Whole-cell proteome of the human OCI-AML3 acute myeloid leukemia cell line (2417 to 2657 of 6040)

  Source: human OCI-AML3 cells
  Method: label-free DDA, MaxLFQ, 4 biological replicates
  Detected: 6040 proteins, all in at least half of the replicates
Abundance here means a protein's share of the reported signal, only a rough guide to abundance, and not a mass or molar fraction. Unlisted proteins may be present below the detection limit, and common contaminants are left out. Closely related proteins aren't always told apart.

Gene	Accession	Protein name	Abundance (ppm)	Detected in
ANAPC1	Q9H1A4	Anaphase-promoting complex subunit 1	53	4/4
GTPBP1	O00178	GTP-binding protein 1	53	4/4
CLPP	Q16740	ATP-dependent Clp protease proteolytic subunit, mitochondrial	53	4/4
MORC3	Q14149	MORC family CW-type zinc finger protein 3	53	4/4
MICOS13	Q5XKP0	MICOS complex subunit MIC13	53	4/4
GPKOW	Q92917	G-patch domain and KOW motifs-containing protein	53	4/4
RUNX2	Q13950	Runt-related transcription factor 2	53	4/4
CD2AP	Q9Y5K6	CD2-associated protein	53	4/4
STX7	O15400	Syntaxin-7	53	4/4
ISYNA1	Q9NPH2	Inositol-3-phosphate synthase 1	53	4/4
UBE2V2	Q15819	Ubiquitin-conjugating enzyme E2 variant 2	53	4/4
KIAA0930	Q6ICG6	Uncharacterized protein KIAA0930	53	4/4
TRMT2A	Q8IZ69	tRNA (uracil-5-)-methyltransferase homolog A	53	4/4
SPTLC2	O15270	Serine palmitoyltransferase 2	53	4/4
PTER	Q96BW5	N-acetyltaurine hydrolase	53	4/4
IRS2	Q9Y4H2	Insulin receptor substrate 2	53	4/4
VIRMA	Q69YN4	Protein virilizer homolog	52	4/4
MCU	Q8NE86	Calcium uniporter protein, mitochondrial	52	4/4
SPG21	Q9NZD8	Maspardin	52	4/4
SHOC2	Q9UQ13	Leucine-rich repeat protein SHOC-2	52	4/4
CARD9	Q9H257	Caspase recruitment domain-containing protein 9	52	4/4
IKBKG	Q9Y6K9	NF-kappa-B essential modulator	52	4/4
OPTN	Q96CV9	Optineurin	52	4/4
RRP7A	Q9Y3A4	Ribosomal RNA-processing protein 7 homolog A	52	4/4
CIP2A	Q8TCG1	Protein CIP2A	52	4/4
HEATR3	Q7Z4Q2	HEAT repeat-containing protein 3	52	4/4
CPNE8	Q86YQ8	Copine-8	52	4/4
COPZ1	P61923	Coatomer subunit zeta-1	52	4/4
WAC	Q9BTA9	WW domain-containing adapter protein with coiled-coil	52	4/4
ZC3HAV1L	Q96H79	Zinc finger CCCH-type antiviral protein 1-like	52	4/4
PCF11	O94913	Pre-mRNA cleavage complex 2 protein Pcf11	52	4/4
SHMT1	P34896	Serine hydroxymethyltransferase, cytosolic	52	4/4
FAM136A	Q96C01	Protein FAM136A	52	4/4
VPS4A	Q9UN37	Vacuolar protein sorting-associated protein 4A	52	4/4
UBA5	Q9GZZ9	Ubiquitin-like modifier-activating enzyme 5	52	4/4
NRBP1	Q9UHY1	Nuclear receptor-binding protein	52	4/4
GABPA	Q06546	GA-binding protein alpha chain	52	4/4
LTV1	Q96GA3	Protein LTV1 homolog	52	4/4
GTF3C4	Q9UKN8	General transcription factor 3C polypeptide 4	52	4/4
RABL6	Q3YEC7	Rab-like protein 6	52	4/4
SDCBP	O00560	Syntenin-1	52	4/4
GPHN	Q9NQX3	Gephyrin	52	4/4
WDR74	Q6RFH5	WD repeat-containing protein 74	52	4/4
PTPN23	Q9H3S7	Tyrosine-protein phosphatase non-receptor type 23	52	4/4
PHF6	Q8IWS0	PHD finger protein 6	52	4/4
CHID1	Q9BWS9	Chitinase domain-containing protein 1	52	4/4
CXXC1	Q9P0U4	CXXC-type zinc finger protein 1	51	4/4
CCDC12	Q8WUD4	Coiled-coil domain-containing protein 12	51	4/4
CTSA	P10619	Lysosomal protective protein	51	4/4
NUMB	P49757	Protein numb homolog	51	4/4
IREB2	P48200	Iron-responsive element-binding protein 2	51	4/4
CCDC93	Q567U6	Coiled-coil domain-containing protein 93	51	4/4
SRGN	P10124	Serglycin	51	4/4
ZNF622	Q969S3	Cytoplasmic 60S subunit biogenesis factor ZNF622	51	4/4
RAB27A	P51159	Ras-related protein Rab-27A	51	4/4
EIF4A2	Q14240	Eukaryotic initiation factor 4A-II	51	4/4
MPG	P29372	DNA-3-methyladenine glycosylase	51	4/4
ERAP1	Q9NZ08	Endoplasmic reticulum aminopeptidase 1	51	4/4
FKBP5	Q13451	Peptidyl-prolyl cis-trans isomerase FKBP5	51	4/4
EDC3	Q96F86	Enhancer of mRNA-decapping protein 3	51	4/4
COPS8	Q99627	COP9 signalosome complex subunit 8	51	4/4
INF2	Q27J81	Inverted formin-2	51	4/4
IWS1	Q96ST2	Protein IWS1 homolog	51	4/4
HOMER3	Q9NSC5	Homer protein homolog 3	51	4/4
WIZ	O95785	Protein Wiz	51	4/4
PYCR1	P32322	Pyrroline-5-carboxylate reductase 1, mitochondrial	51	4/4
RNASEH2C	Q8TDP1	Ribonuclease H2 subunit C	51	4/4
SEC24A	O95486	Protein transport protein Sec24A	51	4/4
MRPL45	Q9BRJ2	Large ribosomal subunit protein mL45	51	4/4
CEBPA	P49715	CCAAT/enhancer-binding protein alpha	51	4/4
NDUFB9	Q9Y6M9	NADH dehydrogenase [ubiquinone] 1 beta subcomplex subunit 9	51	4/4
FAF1	Q9UNN5	FAS-associated factor 1	51	4/4
TCF25	Q9BQ70	Ribosome quality control complex subunit TCF25	51	4/4
NCBP3	Q53F19	Nuclear cap-binding protein subunit 3	51	4/4
NUP37	Q8NFH4	Nucleoporin Nup37	51	4/4
NDUFS8	O00217	NADH dehydrogenase [ubiquinone] iron-sulfur protein 8, mitochondrial	51	4/4
SYNE1	Q8NF91	Nesprin-1	51	3/4
DAD1	P61803	Dolichyl-diphosphooligosaccharide--protein glycosyltransferase subunit DAD1	50	4/4
ABCD3	P28288	ATP-binding cassette sub-family D member 3	50	4/4
DUS3L	Q96G46	tRNA-dihydrouridine(47) synthase [NAD(P)(+)]-like	50	4/4
AKAP1	Q92667	A-kinase anchor protein 1, mitochondrial	50	4/4
MT-CO3	P00414	Cytochrome c oxidase subunit 3	50	4/4
TRA2A	Q13595	Transformer-2 protein homolog alpha	50	4/4
VPS11	Q9H270	Vacuolar protein sorting-associated protein 11 homolog	50	4/4
GNG10/DNAJC25	P50151	Guanine nucleotide-binding protein G(I)/G(S)/G(O) subunit gamma-10	50	4/4
HDDC2	Q7Z4H3	5'-deoxynucleotidase HDDC2	50	4/4
AARSD1	Q9BTE6	Alanyl-tRNA editing protein Aarsd1	50	4/4
RASA1	P20936	Ras GTPase-activating protein 1	50	4/4
TMED4	Q7Z7H5	Transmembrane emp24 domain-containing protein 4	50	4/4
STAM	Q92783	Signal transducing adapter molecule 1	50	4/4
DCAF7	P61962	DDB1- and CUL4-associated factor 7	50	4/4
CUL5	Q93034	Cullin-5	50	4/4
PTBP3	O95758	Polypyrimidine tract-binding protein 3	50	4/4
GNL1	P36915	Guanine nucleotide-binding protein-like 1	50	4/4
NDUFA12	Q9UI09	NADH dehydrogenase [ubiquinone] 1 alpha subcomplex subunit 12	50	4/4
PLCB3	Q01970	1-phosphatidylinositol 4,5-bisphosphate phosphodiesterase beta-3	50	4/4
MAGED2	Q9UNF1	Melanoma-associated antigen D2	50	4/4
PECAM1	P16284	Platelet endothelial cell adhesion molecule	50	4/4
TIMMDC1	Q9NPL8	Complex I assembly factor TIMMDC1, mitochondrial	50	4/4
ZCCHC8	Q6NZY4	Zinc finger CCHC domain-containing protein 8	50	4/4
DNAJC11	Q9NVH1	DnaJ homolog subfamily C member 11	50	4/4
THOC7	Q6I9Y2	THO complex subunit 7	50	4/4
DENND4A	Q7Z401	C-myc promoter-binding protein	50	4/4
MRPS30	Q9NP92	Large ribosomal subunit protein mL65	50	4/4
PRIM1	P49642	DNA primase small subunit	50	4/4
COX6A1	P12074	Cytochrome c oxidase subunit 6A1, mitochondrial	50	4/4
USP34	Q70CQ2	Ubiquitin carboxyl-terminal hydrolase 34	50	4/4
RALA	P11233	Ras-related protein Ral-A	50	4/4
PPWD1	Q96BP3	Peptidylprolyl isomerase domain and WD repeat-containing protein 1	50	4/4
INTS13	Q9NVM9	Integrator complex subunit 13	50	4/4
ERBIN	Q96RT1	Erbin	50	4/4
HTT	P42858	Huntingtin	50	4/4
TRIP11	Q15643	Thyroid receptor-interacting protein 11	50	4/4
UBAP2	Q5T6F2	Ubiquitin-associated protein 2	50	4/4
CNOT3	O75175	CCR4-NOT transcription complex subunit 3	50	4/4
COA7	Q96BR5	Cytochrome c oxidase assembly factor 7	50	4/4
HECTD1	Q9ULT8	E3 ubiquitin-protein ligase HECTD1	50	4/4
ATP6V1H	Q9UI12	V-type proton ATPase subunit H	49	4/4
RBM34	P42696	RNA-binding protein 34	49	4/4
TMCO1	Q9UM00	Calcium load-activated calcium channel	49	4/4
DIABLO	Q9NR28	Diablo IAP-binding mitochondrial protein	49	4/4
GNAI3	P08754	Guanine nucleotide-binding protein G(i) subunit alpha-3	49	4/4
PITPNA	Q00169	Phosphatidylinositol transfer protein alpha isoform	49	4/4
GGA3	Q9NZ52	ADP-ribosylation factor-binding protein GGA3	49	4/4
SPCS3	P61009	Signal peptidase complex subunit 3	49	4/4
UBE2C	O00762	Ubiquitin-conjugating enzyme E2 C	49	4/4
STAMBP	O95630	STAM-binding protein	49	4/4
MTMR12	Q9C0I1	Myotubularin-related protein 12	49	4/4
PLAUR	Q03405	Urokinase plasminogen activator surface receptor	49	4/4
PALM2AKAP2	Q9Y2D5	PALM2-AKAP2 fusion protein	49	4/4
DOK2	O60496	Docking protein 2	49	4/4
ARIH1	Q9Y4X5	E3 ubiquitin-protein ligase ARIH1	49	4/4
NUP58	Q9BVL2	Nucleoporin p58/p45	49	4/4
RNF214	Q8ND24	RING finger protein 214	49	4/4
POLE	Q07864	DNA polymerase epsilon catalytic subunit A	49	4/4
RICTOR	Q6R327	Rapamycin-insensitive companion of mTOR	49	4/4
SETD3	Q86TU7	Actin-histidine N-methyltransferase	49	4/4
ABRAXAS2	Q15018	BRISC complex subunit Abraxas 2	49	4/4
EIF2B5	Q13144	Translation initiation factor eIF2B subunit epsilon	49	4/4
YKT6	O15498	Synaptobrevin homolog YKT6	49	4/4
CCNT1	O60563	Cyclin-T1	49	4/4
MRPL17	Q9NRX2	Large ribosomal subunit protein bL17m	49	4/4
DSC2	Q02487	Desmocollin-2	49	3/4
SPECC1	Q5M775	Cytospin-B	49	4/4
EXOC7	Q9UPT5	Exocyst complex component 7	49	4/4
DHODH	Q02127	Dihydroorotate dehydrogenase (quinone), mitochondrial	49	4/4
MRRF	Q96E11	Ribosome-recycling factor, mitochondrial	49	4/4
NSDHL	Q15738	Sterol-4-alpha-carboxylate 3-dehydrogenase, decarboxylating	49	4/4
TLR2	O60603	Toll-like receptor 2	49	4/4
BST2	Q10589	Bone marrow stromal antigen 2	49	4/4
WDR46	O15213	WD repeat-containing protein 46	49	4/4
PRIM2	P49643	DNA primase large subunit	49	4/4
MIPEP	Q99797	Mitochondrial intermediate peptidase	49	4/4
RSF1	Q96T23	Remodeling and spacing factor 1	49	4/4
HSF1	Q00613	Heat shock factor protein 1	49	4/4
SWAP70	Q9UH65	Switch-associated protein 70	49	4/4
CCDC86	Q9H6F5	Coiled-coil domain-containing protein 86	48	4/4
NUP35	Q8NFH5	Nucleoporin NUP35	48	4/4
DDX52	Q9Y2R4	Probable ATP-dependent RNA helicase DDX52	48	4/4
EXOSC8	Q96B26	Exosome complex component RRP43	48	4/4
OARD1	Q9Y530	ADP-ribose glycohydrolase OARD1	48	4/4
TOR1AIP2	Q8NFQ8	Torsin-1A-interacting protein 2	48	4/4
CGGBP1	Q9UFW8	CGG triplet repeat-binding protein 1	48	4/4
FRG1	Q14331	Protein FRG1	48	4/4
SEL1L	Q9UBV2	Protein sel-1 homolog 1	48	4/4
NELFB	Q8WX92	Negative elongation factor B	48	4/4
MESD	Q14696	LRP chaperone MESD	48	4/4
PRPSAP2	O60256	Phosphoribosyl pyrophosphate synthase-associated protein 2	48	4/4
PPIP5K2	O43314	Inositol hexakisphosphate and diphosphoinositol-pentakisphosphate kinase 2	48	4/4
LEO1	Q8WVC0	RNA polymerase-associated protein LEO1	48	4/4
USP4	Q13107	Ubiquitin carboxyl-terminal hydrolase 4	48	4/4
CDK2	P24941	Cyclin-dependent kinase 2	48	4/4
MPI	P34949	Mannose-6-phosphate isomerase	48	4/4
PCID2	Q5JVF3	PCI domain-containing protein 2	48	4/4
MFN2	O95140	Mitofusin-2	48	4/4
SRSF4	Q08170	Serine/arginine-rich splicing factor 4	48	4/4
YTHDC1	Q96MU7	YTH domain-containing protein 1	48	4/4
TATDN1	Q6P1N9	Deoxyribonuclease TATDN1	48	4/4
EEFSEC	P57772	Selenocysteine-specific elongation factor	48	4/4
RMC1	Q96DM3	Regulator of MON1-CCZ1 complex	48	4/4
MMUT	P22033	Methylmalonyl-CoA mutase, mitochondrial	48	4/4
EXOC5	O00471	Exocyst complex component 5	48	4/4
PDCL3	Q9H2J4	Phosducin-like protein 3	48	4/4
HSPBP1	Q9NZL4	Hsp70-binding protein 1	48	4/4
AP3M1	Q9Y2T2	AP-3 complex subunit mu-1	48	4/4
NEDD8	F8VSA6	NEDD8 ubiquitin like modifier	47	4/4
SLC25A12	O75746	Electrogenic aspartate/glutamate antiporter SLC25A12, mitochondrial	47	4/4
CEP350	Q5VT06	Centrosome-associated protein 350	47	4/4
DIMT1	Q9UNQ2	Dimethyladenosine transferase	47	4/4
NDUFC2/NDUFC2-KCTD14	O95298	NADH dehydrogenase [ubiquinone] 1 subunit C2	47	4/4
TMEM30A	Q9NV96	Cell cycle control protein 50A	47	4/4
BRD3	Q15059	Bromodomain-containing protein 3	47	4/4
VPS33A	Q96AX1	Vacuolar protein sorting-associated protein 33A	47	4/4
HIRIP3	Q9BW71	HIRA-interacting protein 3	47	4/4
DPM1	O60762	Dolichol-phosphate mannosyltransferase subunit 1	47	4/4
UBE2Z	Q9H832	Ubiquitin-conjugating enzyme E2 Z	47	4/4
PGRMC1	O00264	Membrane-associated progesterone receptor component 1	47	4/4
THOC6	Q86W42	THO complex subunit 6	47	4/4
MORC2	Q9Y6X9	ATPase MORC2	47	4/4
POGZ	Q7Z3K3	Pogo transposable element with ZNF domain	47	4/4
MGMT	P16455	Methylated-DNA--protein-cysteine methyltransferase	47	4/4
WTAP	Q15007	Pre-mRNA-splicing regulator WTAP	47	4/4
STOM	P27105	Stomatin	47	4/4
CDK5	Q00535	Cyclin-dependent kinase 5	47	4/4
ACOT13	Q9NPJ3	Acyl-coenzyme A thioesterase 13	47	4/4
RRM2	P31350	Ribonucleoside-diphosphate reductase subunit M2	47	4/4
POLA2	Q14181	DNA polymerase alpha subunit B	47	4/4
USP8	P40818	Ubiquitin carboxyl-terminal hydrolase 8	47	4/4
FIS1	Q9Y3D6	Mitochondrial fission 1 protein	47	4/4
CCDC88A	Q3V6T2	Girdin	47	4/4
PIP4K2A	P48426	Phosphatidylinositol 5-phosphate 4-kinase type-2 alpha	47	4/4
VPS16	Q9H269	Vacuolar protein sorting-associated protein 16 homolog	47	4/4
CD53	P19397	Leukocyte surface antigen CD53	47	4/4
MIX23	Q4VC31	Protein MIX23	46	4/4
SMAD4	Q13485	Mothers against decapentaplegic homolog 4	46	4/4
PTCD1	O75127	Pentatricopeptide repeat-containing protein 1, mitochondrial	46	4/4
DCUN1D1	Q96GG9	DCN1-like protein 1	46	4/4
OSGEP	Q9NPF4	tRNA N6-adenosine threonylcarbamoyltransferase	46	4/4
TACO1	Q9BSH4	Translational activator of cytochrome c oxidase 1	46	4/4
COA6	Q5JTJ3	Cytochrome c oxidase assembly factor 6 homolog	46	4/4
ANO6	Q4KMQ2	Anoctamin-6	46	4/4
ARHGAP25	P42331	Rho GTPase-activating protein 25	46	4/4
UBE4A	Q14139	Ubiquitin conjugation factor E4 A	46	4/4
BDH1	Q02338	D-beta-hydroxybutyrate dehydrogenase, mitochondrial	46	4/4
CUX1	P39880	Homeobox protein cut-like 1	46	4/4
ZFP91	Q96JP5	E3 ubiquitin-protein ligase ZFP91	46	4/4
ELP3	Q9H9T3	Elongator complex protein 3	46	4/4
CWF19L1	Q69YN2	CWF19-like protein 1	46	4/4
CCDC25	Q86WR0	Coiled-coil domain-containing protein 25	46	4/4
PNPO	Q9NVS9	Pyridoxine-5'-phosphate oxidase	46	4/4
GOLM1	Q8NBJ4	Golgi membrane protein 1	46	4/4
AIF1	P55008	Allograft inflammatory factor 1	46	4/4
ELP2	Q6IA86	Elongator complex protein 2	46	4/4
SPC24	Q8NBT2	Kinetochore protein Spc24	46	4/4
CUTA	O60888	Protein CutA	46	4/4
ARF6	P62330	ADP-ribosylation factor 6	46	4/4
VPS25	Q9BRG1	Vacuolar protein-sorting-associated protein 25	46	4/4
POLA1	P09884	DNA polymerase alpha catalytic subunit	46	4/4
NIP7	Q9Y221	60S ribosome subunit biogenesis protein NIP7 homolog	46	4/4
DDX41	Q9UJV9	Probable ATP-dependent RNA helicase DDX41	46	4/4
PREB	Q9HCU5	Guanine nucleotide-exchange factor SEC12	46	4/4